LEMD3 – MSC domain-containing protein in Cavia porcellus

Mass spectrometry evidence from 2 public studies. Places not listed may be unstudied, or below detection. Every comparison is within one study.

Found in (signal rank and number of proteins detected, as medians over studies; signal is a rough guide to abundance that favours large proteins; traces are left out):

  sclera [#1600 of 6100 (1 study)]
  choroid [#3600 of 6700 (1 study)]
  retina [#4200 of 6600 (1 study)]

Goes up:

  aortic constriction plus isoproterenol heart failure vs sham control [left ventricle free wall of guinea pig hearts]: 1.6× (n=4)